panD – Aspartate 1-decarboxylase in Escherichia coli

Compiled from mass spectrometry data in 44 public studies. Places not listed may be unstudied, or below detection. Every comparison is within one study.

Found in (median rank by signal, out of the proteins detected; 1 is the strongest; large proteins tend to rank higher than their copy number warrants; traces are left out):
cultured cells; rank 640 of 1900 (36 studies, middle half 470 to 970)
cultured cells (Escherichia coli with Escherichia phage hildybeyeler); rank 870 of 2400 (1 study)
biofilm; rank 950 of 2400 (1 study)
cultured cells (Escherichia coli with Eggerthella lenta); rank 730 of 1300 (1 study)
cultured cells (Escherichia coli with Escherichia virus T7); rank 1300 of 2700 (1 study)

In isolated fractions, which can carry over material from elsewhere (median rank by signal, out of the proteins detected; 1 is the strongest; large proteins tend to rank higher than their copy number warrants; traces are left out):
cultured cells, 50S ribosomal subunits; rank 96 of 560 (1 study)
cultured cells, soluble high molecular weight fraction; rank 410 of 1800 (1 study)
cultured cells, insoluble fraction; rank 560 of 2200 (1 study)

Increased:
periplasmic hGH production (OmpA signal peptide) vs empty vector — Escherichia coli W3110 Δrha cells carrying a rhamnose-inducible expression vector, grown in LB — quantified only in OmpA-hGH (n=3)
5x rnpA49 amplification vs rnpA49 parent, both at 40 C — Escherichia coli K-12 MG1655 cultures — 2.3× (n=2)

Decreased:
human serum vs RPMI medium, 2 h — Escherichia coli clinical strain B36 cells — 1.6× (n=6)
human serum vs RPMI medium, 2 h — Escherichia coli clinical strain MS14384 cells — 1.7× (n=6)
fur deletion vs wild type, anaerobic growth — Escherichia coli K-12 MG1655 cells grown in MOPS glucose minimal medium — 2.7× (n=3)
exponential phase vs lag phase — Escherichia coli K-12 DH5α cells grown in M9LB medium — 1.4× (n=3)
early stationary phase vs exponential phase — Escherichia coli K-12 DH5α cells grown in M9LB medium — 1.3× (n=3)